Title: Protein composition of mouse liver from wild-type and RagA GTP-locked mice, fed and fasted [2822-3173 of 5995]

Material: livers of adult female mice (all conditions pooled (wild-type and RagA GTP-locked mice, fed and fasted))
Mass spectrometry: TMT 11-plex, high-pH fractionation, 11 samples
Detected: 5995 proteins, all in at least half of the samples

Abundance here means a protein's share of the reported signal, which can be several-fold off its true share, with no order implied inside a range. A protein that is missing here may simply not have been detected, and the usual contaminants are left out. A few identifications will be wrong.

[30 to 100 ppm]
Abhd12; Abhd3; Actr10; Adam10; Adap2; Adcy9; Adh4; Aftph; Ago1; Akap12; Akr1b7; Akt1; Ambp; Amdhd2; Amy1; Aqp1; Arf5; Arhgap42; Arhgap45; Arih1; Arl6ip5; Arrb1; Asap1; Asgr2; Aspa; Atp5f1e; Atp5mj; Atp7b; Atp9b; Atpaf1.
Atxn10; Aup1; Bag1; Bcas2; Bcr; Bet1; Bhmt2; Bid; Bpgm; Brix1; Bzw2; C1galt1; Ca14; Camsap3; Cars2; Ccdc124; Ccnt1; Cd302; Cdh1; Cds2; Ceacam1/Ceacam2; Cfi; Chac2; Cherp; Chmp3; Chmp4b; Chmp5; Chn2; Clec4g; Cnot10.
Col1a2; Commd3; Commd5; Cops8; Cpn2; Cpne1; Creld2; Crnkl1; Ctbp1; Ctcf; Cutc; Cxadr; Cyp2b19; Cyp7b1; Dapk1; Ddah2; Ddx47; Dennd10; Dhrs11; Dicer1; Dido1; Dis3l2; Dnajb2; Dnajc10; Dnajc2; Dock4; Dpp8; Dst; Ebp; Elovl2.
Engase; Epb41l1; Ergic1; Erlin1; Exoc1; Exosc4; Fam91a1; Fbxo6; Fcsk; Fetub; Fhl1; Fkbp1a; Fscn1; Gatd1; Gla; Gm2a; Gmfb; Gmfg; Gpx3; Grk2; Gtf2f1; Gtf2f2; Gucy1b1; H1-1; H1-3; H2-K1; Hint3; Hip1; Hk3; Hm13.
Hnrnpc; Hpn; Hspa12a; Hspa12b; Hspa2; Iba57; Ikbkg; Ilkap; Inpp5d; Ints7; Iqsec1; Iscu; Isoc2a; Kdm1a; Kif1b; Kpna3; Lamtor1; Lamtor2; Larp7; Lcat; Lipt1; Llgl2; Lnpep; Lpin1; Lsg1; Lsm4; Lsm8; Luc7l2; Lyplal1; Lztfl1.
Macrod1; Macroh2a2; Map2k3; Mapkapk2; Mapre2; Mark3; Mbd2; Mbl1; Mcts1; Metap2; Mgat1; Mgat2; Micu1; Micu2; Mif4gd; Mios; Mpi; Mrpl16; Mrpl19; Mrpl22; Mrpl32; Mrpl45; Mrps7; Msi2; Mtm1; Mtmr10; Mtrf1; Mup2; Mup3; Myorg.
Nadk2; Ncstn; Ndufa2; Ndufaf3; Ndufaf4; Ndufaf5; Necap2; Nedd8; Nek7; Nherf2; Nid1; Nid2; Nipbl; Nr3c1; Nubp2; Nucks1; Nup160; Nvl; Oard1; Opa3; Os9; P01638 (Ig kappa chain V-V region L6); P01645 (Ig kappa chain V-V region HP 93G7); Pafah1b2; Pawr; Paxbp1; Pbdc1; Pcmt1; Pcna; Pex11g.
Pfdn2; Pgrmc2; Phka2; Pigt; Pik3cb; Pip4k2c; Pla2g6; Pld3; Plek; Pltp; Poglut1; Poldip3; Ppie; Ppil2; Ppil4; Ppox; Ppp1cb; Pqbp1; Prepl; Prkaa1; Prmt5; Prps2; Psap; Psmb6; Psme3ip1; Ptbp3; Ptms; Ptpn12; Ptprf; Pum1.
Pxmp4; Pycard; Pycr3; Pyroxd2; Q5EBG8 (Uncharacterized protein C1orf50 homolog); Q8VE95 (UPF0598 protein C8orf82 homolog); Q9D937 (Uncharacterized protein C11orf98 homolog); Rabgef1; Rae1; Ranbp10; Rap2c; Rbm22; Rbm26; Rbm28; Rbm3; Rbm42; Rdh10; Reep6; Relch; Renbp; Rhoa; Rnaset2b/Rnaset2a; Rnf214; Rnmt; Rnps1; Rpe; Rpl36a; Rps6ka3; Rrs1; Rtn4.
Rwdd1; Rwdd4; S100a11; S100a4; Scfd2; Sdsl; Sec61b; Selenbp2; Septin11; Septin8; Serpina10; Sf3a2; Sh3bgrl; Sil1; Sirt2; Sirt3; Slc10a1; Slc25a4; Slc27a1; Slc30a1; Slc35d1; Slc6a12; Slirp; Snrk; Snrpb/Snrpn; Sntb2; Sod3; Spast; Srgap2; Srsf10.
St3gal1; Stam2; Stat5b; Steap3; Strn3; Stub1; Stxbp1; Sumf1; Surf6; Syne1; Tango2; Tap2; Tapbp; Tefm; Tgoln1/Tgoln2; Thnsl1; Thoc1; Timm23; Timm9; Timmdc1; Tomm34; Top3b; Trappc6b; Trim14; Trim56; Trip10; Trip4; Tsfm; Tuba4a; Tubgcp2.
Txndc9; Txnrd3; U2af1; Ube2g1; Ufc1; Uqcrh; Vamp7; Vav2; Vps11; Vps28; Vps37b; Vps53; Vps8; Vta1; Wars2; Wdfy3; Wdr81; Wnk1; Ybx1; Zcchc8; Zhx3; Zpr1.